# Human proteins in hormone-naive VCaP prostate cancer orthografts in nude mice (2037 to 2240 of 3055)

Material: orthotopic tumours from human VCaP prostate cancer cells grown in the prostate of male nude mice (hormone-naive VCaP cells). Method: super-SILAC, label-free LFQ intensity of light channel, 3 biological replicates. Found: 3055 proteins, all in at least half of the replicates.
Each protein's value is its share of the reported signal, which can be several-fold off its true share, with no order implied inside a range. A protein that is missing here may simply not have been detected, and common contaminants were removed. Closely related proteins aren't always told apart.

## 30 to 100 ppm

| symbol | description |
| --- | --- |
| ABCB10 | ATP-binding cassette sub-family B member 10, mitochondrial |
| ABCF3 | ATP-binding cassette sub-family F member 3 |
| ACAD8 | Isobutyryl-CoA dehydrogenase, mitochondrial |
| ACBD5 | Acyl-CoA-binding domain-containing protein 5 |
| ACOX3 | Peroxisomal acyl-coenzyme A oxidase 3 |
| ACP2 | Lysosomal acid phosphatase |
| ACYP1 | Acylphosphatase-1 |
| ADRM1 | Proteasomal ubiquitin receptor ADRM1 |
| AGFG1 | Arf-GAP domain and FG repeat-containing protein 1 |
| AGPAT3 | 1-acyl-sn-glycerol-3-phosphate acyltransferase gamma |
| AKAP13 | A-kinase anchor protein 13 |
| ANAPC7 | Anaphase-promoting complex subunit 7 |
| ANKHD1 | Ankyrin repeat and KH domain-containing protein 1 |
| AP2A2 | AP-2 complex subunit alpha-2 |
| APOO | MICOS complex subunit MIC26 |
| ARL2 | ADP-ribosylation factor-like protein 2 |
| ARMC6 | Armadillo repeat-containing protein 6 |
| ATP2B1 | Plasma membrane calcium-transporting ATPase 1 |
| ATP2C1 | Calcium-transporting ATPase type 2C member 1 |
| ATP6AP1 | V-type proton ATPase subunit S1 |
| ATPAF1 | ATP synthase mitochondrial F1 complex assembly factor 1 |
| B3KWD0 | Exportin-1 |
| BOD1L1 | Biorientation of chromosomes in cell division protein 1-like 1 |
| BROX | BRO1 domain-containing protein BROX |
| C1orf174 | UPF0688 protein C1orf174 |
| C2CD5 | C2 domain-containing protein 5 |
| CA12 | Carbonic anhydrase 12 |
| CAMK1D | Calcium/calmodulin-dependent protein kinase type 1D |
| CCDC43 | Coiled-coil domain-containing protein 43 |
| CCDC97 | Coiled-coil domain-containing protein 97 |
| CEP131 | Centrosomal protein of 131 kDa |
| CEP44 | Centrosomal protein of 44 kDa |
| CHCHD4 | Mitochondrial intermembrane space import and assembly protein 40 |
| CHDH | Choline dehydrogenase, mitochondrial |
| CIZ1 | Cip1-interacting zinc finger protein |
| CLN5 | Bis(monoacylglycero)phosphate synthase CLN5 |
| CLYBL | Citramalyl-CoA lyase, mitochondrial |
| CNPY2 | Protein canopy homolog 2 |
| COMMD10 | COMM domain-containing protein 10 |
| COMMD3 | COMM domain-containing protein 3 |
| COMMD9 | COMM domain-containing protein 9 |
| COPS7B | COP9 signalosome complex subunit 7b |
| CRK | Adapter molecule crk |
| CROT | Peroxisomal carnitine O-octanoyltransferase |
| CTNNAL1 | Alpha-catulin |
| CTSH | Pro-cathepsin H |
| D2HGDH | D-2-hydroxyglutarate dehydrogenase, mitochondrial |
| DCP1A | mRNA-decapping enzyme 1A |
| DCUN1D5 | DCN1-like protein 5 |
| DDX10 | Probable ATP-dependent RNA helicase DDX10 |
| DDX27 | Probable ATP-dependent RNA helicase DDX27 |
| DFFA | DNA fragmentation factor subunit alpha |
| DIS3L2 | DIS3-like exonuclease 2 |
| DNAJC2 | DnaJ homolog subfamily C member 2 |
| DPH5 | Diphthine methyl ester synthase |
| DUSP3 | Dual specificity protein phosphatase 3 |
| ECSIT | Evolutionarily conserved signaling intermediate in Toll pathway, mitochondrial |
| EHD1 | EH domain-containing protein 1 |
| EI24 | Etoposide-induced protein 2.4 homolog |
| EIF2AK4 | eIF-2-alpha kinase GCN2 |
| EIF2B1 | Translation initiation factor eIF2B subunit alpha |
| EIF3K | Eukaryotic translation initiation factor 3 subunit K |
| ENTPD5 | Nucleoside diphosphate phosphatase ENTPD5 |
| EPB41L2 | Band 4.1-like protein 2 |
| ERG | Transcriptional regulator ERG |
| EXOC5 | Exocyst complex component 5 |
| EXOC7 | Exocyst complex component 7 |
| EXOSC8 | Exosome complex component RRP43 |
| FHIP2A | FHF complex subunit HOOK interacting protein 2A |
| FKBP15 | FK506-binding protein 15 |
| FPGT | Fucose-1-phosphate guanylyltransferase |
| FUCA2 | Plasma alpha-L-fucosidase |
| GAPVD1 | GTPase-activating protein and VPS9 domain-containing protein 1 |
| GGPS1 | Geranylgeranyl pyrophosphate synthase |
| GHDC | GH3 domain-containing protein |
| GLA | Alpha-galactosidase A |
| GLG1 | Golgi apparatus protein 1 |
| GOSR2 | Golgi SNAP receptor complex member 2 |
| GRHL2 | Grainyhead-like protein 2 homolog |
| GTF2F1 | General transcription factor IIF subunit 1 |
| GTPBP3 | 5-taurinomethyluridine-[tRNA] synthase subunit GTPB3, mitochondrial |
| H6PD | GDH/6PGL endoplasmic bifunctional protein |
| HDAC6 | Protein deacetylase HDAC6 |
| HDDC3 | Guanosine-3',5'-bis(diphosphate) 3'-pyrophosphohydrolase MESH1 |
| HERC4 | Probable E3 ubiquitin-protein ligase HERC4 |
| HIP1R | Huntingtin-interacting protein 1-related protein |
| HOXB13 | Homeobox protein Hox-B13 |
| HSD17B7 | 3-keto-steroid reductase/17-beta-hydroxysteroid dehydrogenase 7 |
| IMPDH1 | Inosine-5'-monophosphate dehydrogenase 1 |
| ITPRID2 | Protein ITPRID2 |
| KIAA1217 | Sickle tail protein homolog |
| KIFC1 | Kinesin-like protein KIFC1 |
| KLC4 | Kinesin light chain 4 |
| LSG1 | Large subunit GTPase 1 homolog |
| LZTFL1 | Leucine zipper transcription factor-like protein 1 |
| MAGED2 | Melanoma-associated antigen D2 |
| MAP1B | Microtubule-associated protein 1B |
| ME3 | NADP-dependent malic enzyme, mitochondrial |
| METTL13 | eEF1A lysine and N-terminal methyltransferase |
| METTL16 | RNA N(6)-adenosine-methyltransferase METTL16 |
| MFN1 | Mitofusin-1 |
| MIS12 | Protein MIS12 homolog |
| MOCS3 | Adenylyltransferase and sulfurtransferase MOCS3 |
| MROH1 | Maestro heat-like repeat-containing protein family member 1 |
| MRPL50 | Large ribosomal subunit protein mL50 |
| MTIF3 | Translation initiation factor IF-3, mitochondrial |
| MYADM | Myeloid-associated differentiation marker |
| MYO19 | Unconventional myosin-XIX |
| NCAPG2 | Condensin-2 complex subunit G2 |
| NECTIN1 | Nectin-1 |
| NFKB2 | Nuclear factor NF-kappa-B p100 subunit |
| NHEJ1 | Non-homologous end-joining factor 1 |
| NOL7 | U3 small nucleolar RNA-associated protein NOL7 |
| NSRP1 | Nuclear speckle splicing regulatory protein 1 |
| NSUN5 | 28S rRNA (cytosine-C(5))-methyltransferase |
| NSUN6 | tRNA (cytosine(72)-C(5))-methyltransferase NSUN6 |
| NT5C3B | 7-methylguanosine phosphate-specific 5'-nucleotidase |
| NUBP2 | Cytosolic Fe-S cluster assembly factor NUBP2 |
| NUFIP2 | FMR1-interacting protein NUFIP2 |
| NUP35 | Nucleoporin NUP35 |
| NUSAP1 | Nucleolar and spindle-associated protein 1 |
| ORC4 | Origin recognition complex subunit 4 |
| OSGEPL1 | tRNA N6-adenosine threonylcarbamoyltransferase, mitochondrial |
| OTULIN | Ubiquitin thioesterase otulin |
| PARP9 | Protein mono-ADP-ribosyltransferase PARP9 |
| PCYOX1 | Prenylcysteine oxidase 1 |
| PDK3 | [Pyruvate dehydrogenase (acetyl-transferring)] kinase isozyme 3, mitochondrial |
| PHACTR4 | Phosphatase and actin regulator 4 |
| PHC2 | Polyhomeotic-like protein 2 |
| PHKA2 | Phosphorylase b kinase regulatory subunit alpha, liver isoform |
| PKN1 | Serine/threonine-protein kinase N1 |
| PKP1 | Plakophilin-1 |
| PMS2 | Mismatch repair endonuclease PMS2 |
| POLD2 | DNA polymerase delta subunit 2 |
| POLD3 | DNA polymerase delta subunit 3 |
| PPFIA1 | Liprin-alpha-1 |
| PPOX | Protoporphyrinogen oxidase |
| PPP1R7 | Protein phosphatase 1 regulatory subunit 7 |
| PRC1 | Protein regulator of cytokinesis 1 |
| PRMT3 | Protein arginine N-methyltransferase 3 |
| PRMT9 | Protein arginine N-methyltransferase 9 |
| PRPF8 | Pre-mRNA-processing-splicing factor 8 |
| PRPS2 | Ribose-phosphate pyrophosphokinase 2 |
| PSME4 | Proteasome activator complex subunit 4 |
| PTK2B | Protein-tyrosine kinase 2-beta |
| PTRH1 | Peptidyl-tRNA hydrolase |
| QTRT2 | Queuine tRNA-ribosyltransferase accessory subunit 2 |
| RABEP1 | Rab GTPase-binding effector protein 1 |
| RABGAP1 | Rab GTPase-activating protein 1 |
| RFT1 | Man(5)GlcNAc(2)-PP-dolichol translocation protein RFT1 |
| RNASEH2B | Ribonuclease H2 subunit B |
| RPL26L1 | Ribosomal protein uL24-like |
| RRP15 | RRP15-like protein |
| RSBN1L | Lysine-specific demethylase RSBN1L |
| SART3 | Spliceosome associated factor 3, U4/U6 recycling protein |
| SCO2 | Protein SCO2 homolog, mitochondrial |
| SCYL2 | SCY1-like protein 2 |
| SDF4 | 45 kDa calcium-binding protein |
| SEH1L | Nucleoporin SEH1 |
| SETD3 | Actin-histidine N-methyltransferase |
| SH2D4A | SH2 domain-containing protein 4A |
| SIL1 | Nucleotide exchange factor SIL1 |
| SLC12A7 | Solute carrier family 12 member 7 |
| SLC27A3 | Long-chain fatty acid transport protein 3 |
| SLC39A14 | Metal cation symporter ZIP14 |
| SLC4A1AP | Kanadaptin |
| SRA1 | Steroid receptor RNA activator 1 |
| SRP19 | Signal recognition particle 19 kDa protein |
| SRRM1 | Serine/arginine repetitive matrix protein 1 |
| STAU2 | Double-stranded RNA-binding protein Staufen homolog 2 |
| STK11 | Serine/threonine-protein kinase STK11 |
| STXBP3 | Syntaxin-binding protein 3 |
| SUN1 | SUN domain-containing protein 1 |
| SYTL1 | Synaptotagmin-like protein 1 |
| TBC1D4 | TBC1 domain family member 4 |
| TBCC | Tubulin-specific chaperone C |
| TDRD1 | Tudor domain-containing protein 1 |
| THBS1 | Thrombospondin-1 |
| THNSL1 | Threonine synthase-like 1 |
| TMEM41A | Transmembrane protein 41A |
| TRIM14 | Tripartite motif-containing protein 14 |
| TRMT10A | tRNA methyltransferase 10 homolog A |
| TRMT1L | tRNA (guanine(27)-N(2))-dimethyltransferase |
| TRMT2A | tRNA (uracil-5-)-methyltransferase homolog A |
| TRPM4 | Transient receptor potential cation channel subfamily M member 4 |
| TTC4 | Tetratricopeptide repeat protein 4 |
| TUBGCP3 | Gamma-tubulin complex component 3 |
| TXNDC9 | Thioredoxin domain-containing protein 9 |
| UBR1 | E3 ubiquitin-protein ligase UBR1 |
| UCKL1 | Uridine-cytidine kinase-like 1 |
| UGT2B17/UGT2B15 | UDP-glucuronosyltransferase 2B17 |
| UNC119B | Protein unc-119 homolog B |
| USP15 | Ubiquitin carboxyl-terminal hydrolase 15 |
| USP16 | Ubiquitin carboxyl-terminal hydrolase 16 |
| VPS33B | Vacuolar protein sorting-associated protein 33B |
| VTI1B | Vesicle transport through interaction with t-SNAREs homolog 1B |
| WASF2 | Actin-binding protein WASF2 |
| WDR74 | WD repeat-containing protein 74 |
| WIPF2 | WAS/WASL-interacting protein family member 2 |
| ZC3H4 | Zinc finger CCCH domain-containing protein 4 |
| ZNF292 | Zinc finger protein 292 |
| ZNF451 | E3 SUMO-protein ligase ZNF451 |
| ZNF613 | Zinc finger protein 613 |
| ZNF787 | Zinc finger protein 787 |